== KDSR – 3-ketodihydrosphingosine reductase in Homo sapiens [Q06136] (entries 1 to 214 of 643) ==

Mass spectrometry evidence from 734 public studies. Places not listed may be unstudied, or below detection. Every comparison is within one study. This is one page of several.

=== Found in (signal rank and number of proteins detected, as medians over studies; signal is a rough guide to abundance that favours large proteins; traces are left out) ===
Ewing sarcoma cells  rank 220 of 7300 (1 study)
lung microvascular endothelial cells  rank 470 of 4600 (1 study)
temporal artery  rank 560 of 4200 (1 study)
prostate cancer organoids  rank 810 of 7100 (1 study)
MFM223 and MDA-MB-231 cells  rank 880 of 6900 (1 study)
Purkinje cells  rank 680 of 3400 (1 study)
amnion  rank 540 of 2100 (1 study)
articular chondrocytes  rank 1000 of 7200 (1 study)
CD8+ CAR-T cells  rank 980 of 6400 (1 study)
PEO1 cells  rank 970 of 6300 (1 study)
bile duct  rank 860 of 4600 (1 study)
thoracic aorta  rank 1100 of 6800 (1 study)
N/TERT-1 keratinocytes  rank 1100 of 6900 (1 study)
A673 cells  rank 1100 of 5900 (2 studies, 820 to 1400)
IMR-90 cells  rank 1300 of 7500 (1 study)
EBC-1 cells  rank 1400 of 7100 (1 study)
myotubes  rank 990 of 3700 (2 studies, 810 to 1200)
myocardium  rank 1300 of 6000 (1 study)
iPSC-derived endothelial cells  rank 1400 of 6700 (1 study)
occipital cortex  rank 1000 of 3800 (1 study)
NCI-H660 cells  rank 1600 of 9500 (1 study)
valve interstitial cells  rank 1500 of 7600 (1 study)
CD4+ CAR-T cells  rank 1300 of 5100 (1 study)
interventricular septum  rank 1300 of 5400 (1 study)
skin dermal-epidermal junction  rank 550 of 920 (1 study)
HMy2.C1R cells  rank 1600 of 7700 (1 study)
QH cells  rank 1100 of 3500 (1 study)
hepatic stellate cells  rank 1500 of 6400 (1 study)
skeletal muscle  rank 1200 of 4700 (3 studies, 1200 to 2500)
anterior lens capsule  rank 1400 of 5500 (1 study)
ME-1 cells  rank 1400 of 5800 (1 study)
brainstem  rank 1200 of 4000 (1 study)
KM12L4a cells  rank 1400 of 5600 (1 study)
skin tumor  rank 1500 of 6500 (1 study)
aortic valve  rank 1200 of 3800 (1 study)
skeletal muscle myotubes  rank 1100 of 3400 (2 studies, 660 to 1600)
parietal cortex  rank 1200 of 3700 (1 study)
proximal tubular epithelial cells  rank 1500 of 6400 (1 study)
liver endothelial cells  rank 1800 of 8400 (1 study)
patient-derived glioblastoma cells  rank 1300 of 4100 (1 study)
LS174T cells  rank 1600 of 6000 (1 study)
HaCaT cells (Homo sapiens with Human alphaherpesvirus 1)  rank 1500 of 5800 (1 study)
telencephalic organoids  rank 1600 of 5900 (1 study)
skin organoid epidermis  rank 1700 of 7100 (1 study)
iPSC-derived myoblasts  rank 1600 of 5700 (1 study)
olfactory mucosa  rank 1200 of 3300 (1 study)
HUVEC  rank 2000 of 8500 (3 studies, 1500 to 4100)
143B cells  rank 1500 of 4500 (1 study)
craniopharyngioma  rank 1300 of 3600 (1 study)
cardiac endothelial cells  rank 2000 of 8400 (1 study)
HT-1080 cells  rank 2000 of 8200 (3 studies, 1700 to 2900)
Ewing sarcoma xenograft tumors (Homo sapiens with Mus musculus)  rank 1700 of 5600 (1 study)
intestine  rank 1200 of 2600 (1 study)
adipose tissue mast cells  rank 1200 of 3000 (1 study)
occipital artery  rank 1500 of 4200 (1 study)
pancreatic stellate cells  rank 1500 of 4200 (1 study)
Hs 578T cells  rank 1800 of 5800 (1 study)
CuFi-5 cells  rank 1400 of 3700 (1 study)
blood outgrowth endothelial cells  rank 2100 of 8300 (1 study)
retinal pigment epithelium  rank 2000 of 7100 (1 study)
neural stem cells  rank 2100 of 8400 (2 studies, 1800 to 2500)
epidermal keratinocytes  rank 1400 of 3400 (2 studies, 1100 to 1600)
pancreatic duct-like organoids  rank 1500 of 4200 (1 study)
iris  rank 1300 of 2800 (1 study)
dental pulp stem cells  rank 1600 of 4400 (1 study)
LPS141 cells  rank 2000 of 6600 (1 study)
induced hepatocytes  rank 1900 of 5900 (1 study)
differentiated neural progenitor cells  rank 1900 of 5900 (1 study)
skin mast cells  rank 1300 of 2900 (1 study)
JHOC-5 cells  rank 2000 of 6900 (2 studies, 1100 to 2900)
iPSC-derived cardioids  rank 1700 of 4600 (1 study)
ovary  rank 1500 of 3600 (2 studies, 1200 to 1700)
Calu-3 cells  rank 2100 of 7400 (2 studies, 2000 to 2300)
lung endothelial cells  rank 2300 of 8500 (1 study)
LX-2 cells  rank 2100 of 7300 (2 studies, 1100 to 3100)
granulosa cells  rank 1800 of 5200 (2 studies, 1200 to 2300)
CA1 region of hippocampus  rank 1800 of 5300 (1 study)
HaCaT cells  rank 2100 of 7100 (4 studies, 1500 to 2400)
high-grade glioma  rank 1500 of 3500 (2 studies)
mesenchymal stem cells  rank 2100 of 6800 (3 studies, 1000 to 4100)
olfactory bulb  rank 1500 of 3300 (1 study)
amniotic fluid cells  rank 1300 of 2700 (1 study)
jejunal enteroids  rank 2100 of 6700 (1 study)
brain endothelial cells  rank 2300 of 8500 (1 study)
iPSC-derived astrocytes  rank 2100 of 6800 (4 studies, 1700 to 4000)
cardiac fibroblasts  rank 1600 of 3900 (1 study)
diffuse intrinsic pontine glioma cells  rank 1600 of 3800 (1 study)
lymphoma cell lines  rank 2500 of 9100 (1 study)
pericytes  rank 2100 of 6500 (1 study)
Calu-3 cells (Homo sapiens with Severe acute respiratory syndrome coronavirus 2)  rank 2200 of 7400 (4 studies, 830 to 4400)
dermal fibroblasts  rank 2000 of 5700 (8 studies, middle half 1800 to 2300)
astrocytes (Homo sapiens with Severe acute respiratory syndrome coronavirus 2)  rank 2000 of 5600 (1 study)
keratinocytes  rank 1700 of 4100 (4 studies, 1100 to 2200)
astrocytes (Homo sapiens with Human immunodeficiency virus 1 with Severe acute respiratory syndrome coronavirus 2)  rank 2000 of 5600 (1 study)
fibroblasts (Homo sapiens with Human betaherpesvirus 5)  rank 2200 of 6900 (1 study)
iPSC-derived cardiomyocytes  rank 2500 of 8800 (2 studies, 2000 to 2900)
SK-MEL-147 cells  rank 2400 of 8000 (1 study)
placenta barrier model  rank 2200 of 7000 (1 study)
intestinal organoid monolayers (Homo sapiens with microbial community)  rank 2100 of 6300 (1 study)
medulla oblongata  rank 1400 of 2900 (1 study)
memory T cells  rank 2000 of 5500 (1 study)
SK-MEL-28 cells  rank 2200 of 7000 (2 studies, 1800 to 2700)
aortic endothelial cells  rank 2100 of 6100 (2 studies, 2000 to 2200)
CD4+ T cells  rank 2400 of 7700 (2 studies, 1600 to 3100)
iPSC-derived midbrain progenitor cells  rank 2200 of 6700 (1 study)
liver metastasis  rank 2300 of 7000 (1 study)
MCF10A cells  rank 2200 of 6800 (6 studies, 1900 to 4300)
MEG-01 cells  rank 2300 of 7300 (2 studies, 1900 to 2700)
colon submucosa/wall  rank 1500 of 3000 (1 study)
dermis  rank 1400 of 2500 (2 studies, 1000 to 1700)
glioblastoma cells  rank 2200 of 6400 (3 studies, 2000 to 2400)
3D bone model  rank 1600 of 3300 (1 study)
organotypic epidermis  rank 2300 of 6700 (1 study)
kidney endothelial cells  rank 2500 of 8500 (1 study)
midbrain organoids  rank 2200 of 6300 (1 study)
OV231 cells  rank 2400 of 7200 (1 study)
stem cell-derived cardiomyocyte aggregates  rank 1700 of 4000 (1 study)
intracellular in epithelial cells (Pseudomonas aeruginosa with Homo sapiens)  rank 1800 of 4200 (1 study)
visceral adipose tissue  rank 1400 of 2500 (1 study)
placental villi  rank 1600 of 3200 (1 study)
SCaBER cells  rank 2100 of 5400 (1 study)
exocrine pancreas  rank 2200 of 5800 (2 studies, 1900 to 2400)
SW620 cells  rank 2400 of 7200 (2 studies, 1200 to 3600)
femoral artery  rank 1700 of 3600 (1 study)
AML cells  rank 2200 of 6000 (3 studies, 1900 to 2200)
substantia nigra  rank 2000 of 5000 (2 studies, 1500 to 2600)
synovial fibroblasts  rank 2200 of 6000 (1 study)
meibomian gland carcinoma cells  rank 1700 of 3800 (1 study)
HFE145 cells  rank 1400 of 2400 (1 study)
myospheres  rank 1400 of 2500 (1 study)
differentiated neurons  rank 1600 of 3200 (1 study)
placental villi (Homo sapiens with Zika virus)  rank 1600 of 3200 (1 study)
HFFF-TERT fibroblasts  rank 2400 of 6900 (2 studies, 2300 to 2500)
right atrial appendage  rank 1800 of 3900 (1 study)
HFFF-TERT fibroblasts (Homo sapiens with Vaccinia virus)  rank 2400 of 6900 (2 studies)
BT-474 cells  rank 2500 of 7700 (2 studies, 2500 to 2600)
skin  rank 1800 of 3700 (7 studies, 630 to 2300)
Hs 766T cells  rank 1500 of 2700 (1 study)
liver spheroids  rank 2200 of 5900 (1 study)
T cells  rank 1900 of 4400 (3 studies, 1900 to 3200)
aortic smooth muscle cells  rank 2100 of 5300 (1 study)
liver sinusoidal endothelial cells  rank 2400 of 6800 (1 study)
hepatocyte spheroids  rank 1700 of 3400 (2 studies)
Merkel cell carcinoma xenograft tumor (Homo sapiens with Mus musculus)  rank 3000 of 11000 (1 study)
skin fibroblasts  rank 1900 of 4400 (7 studies, 1200 to 2600)
T24 cells  rank 2600 of 7700 (2 studies, 1600 to 3500)
liver  rank 2000 of 4800 (16 studies, middle half 1500 to 2400)
hepatocytes  rank 1800 of 3500 (7 studies, 1300 to 2200)
A375 cells  rank 2300 of 6000 (13 studies, middle half 1900 to 2900)
cultured cancer cells  rank 2700 of 8300 (1 study)
head and neck squamous cell carcinoma tumor  rank 2900 of 9200 (1 study)
cultured breast cell line  rank 2500 of 6900 (1 study)
H9 embryonic stem cells  rank 2000 of 4600 (1 study)
A431 cells  rank 2700 of 7900 (3 studies, 2600 to 4300)
microglia  rank 2600 of 7200 (1 study)
BLM cells  rank 2700 of 7700 (1 study)
HUVEC-CS cells  rank 2300 of 5900 (1 study)
fibroblasts  rank 2300 of 5700 (4 studies, 1900 to 2800)
hCMEC/D3 cells  rank 2300 of 5500 (2 studies, 1700 to 2800)
DKFZ-BT66 cells  rank 2300 of 5700 (1 study)
A549 cells (Homo sapiens with Influenza A virus)  rank 2800 of 8600 (3 studies, 2400 to 3600)
Ishikawa cells  rank 2500 of 6800 (1 study)
adrenal gland  rank 2400 of 6300 (3 studies, 1400 to 2700)
H441 cells  rank 2700 of 7700 (2 studies, 2200 to 3300)
A375R cells  rank 2300 of 5600 (1 study)
BxPC-3 cells  rank 1800 of 3400 (2 studies)
bone marrow plasma cells  rank 2400 of 5900 (1 study)
stratum corneum  rank 1800 of 3500 (1 study)
GP2d cells  rank 2500 of 6200 (1 study)
bone marrow mesenchymal stromal cells  rank 2200 of 4800 (2 studies, 2100 to 2200)
NUGC-4 cells  rank 1500 of 2300 (1 study)
gingival fibroblasts (Homo sapiens with Human alphaherpesvirus 1)  rank 2200 of 5200 (1 study)
meningioma  rank 1400 of 2100 (1 study)
cervical squamous cell carcinoma cells  rank 2500 of 6300 (1 study)
pancreatic tumor  rank 2800 of 8200 (2 studies, 1800 to 3900)
brain organoids (Homo sapiens with Oropouche virus)  rank 2300 of 5200 (1 study)
iPSC-derived microglia  rank 2500 of 6500 (3 studies, 1500 to 3700)
HFFF-TERT fibroblasts (Homo sapiens with Human betaherpesvirus 5)  rank 2600 of 7000 (2 studies, 2200 to 3100)
meninges  rank 1700 of 2800 (2 studies, 1400 to 1900)
A549-ACE2 cells (Homo sapiens with Severe acute respiratory syndrome-related coronavirus)  rank 2400 of 5700 (1 study)
placenta  rank 1600 of 2500 (1 study)
muscle-tendon tissue  rank 1700 of 3000 (1 study)
DLD-1 cells  rank 2600 of 6600 (5 studies, 2000 to 3400)
NCI-H23 cells  rank 2500 of 6100 (2 studies, 2400 to 2500)
astrocytes  rank 2200 of 4800 (2 studies, 1700 to 2700)
paraganglioma  rank 1900 of 3500 (1 study)
SNU-C5 cells (Homo sapiens with Escherichia coli)  rank 3000 of 9100 (1 study)
pericytes (Homo sapiens with Human immunodeficiency virus 1 with Severe acute respiratory syndrome coronavirus 2)  rank 2600 of 6500 (1 study)
NBL-S cells  rank 2000 of 3900 (1 study)
U-87 MG cells  rank 2800 of 7400 (3 studies, 1400 to 3500)
colorectal tumor  rank 2900 of 8000 (2 studies, 2400 to 3400)
lung tumor  rank 2400 of 5700 (4 studies, 2400 to 2600)
RPMI-8226 cells  rank 2500 of 6200 (2 studies, 2400 to 2700)
lung  rank 2400 of 5300 (6 studies, 1300 to 3500)
mobilized peripheral blood CD34+ cells  rank 3000 of 8300 (1 study)
heart  rank 2200 of 4300 (2 studies, 1900 to 2500)
prostate tumor orthograft (Homo sapiens with Mus musculus)  rank 1800 of 3000 (1 study)
urinary bladder  rank 2200 of 4600 (1 study)
HL-60 cells  rank 2500 of 5500 (4 studies, 1400 to 3700)
pericytes (Homo sapiens with Severe acute respiratory syndrome coronavirus 2)  rank 2700 of 6500 (1 study)
gastric cancer cell lines  rank 2900 of 7500 (1 study)
colon cancer cells  rank 2600 of 6100 (1 study)
bronchial epithelial cells  rank 2500 of 5500 (1 study)
K029A cells  rank 2700 of 6600 (1 study)
patient-derived tumoroids  rank 2700 of 6600 (1 study)
induced regulatory T cells  rank 2000 of 3500 (1 study)
fibroblasts (Homo sapiens with human cytomegalovirus)  rank 2700 of 6600 (1 study)
dentate gyrus  rank 2300 of 4900 (1 study)
white matter  rank 2400 of 5200 (2 studies, 2400 to 2500)
MKN45 cells  rank 1700 of 2400 (1 study)
Huh7 cells  rank 2800 of 7200 (5 studies, 1500 to 5700)
SK-MEL-2 cells  rank 2700 of 6600 (1 study)
SH-SY5Y cells  rank 2900 of 7500 (9 studies, middle half 1800 to 3700)
cerebellum  rank 2100 of 3700 (3 studies, 1000 to 2600)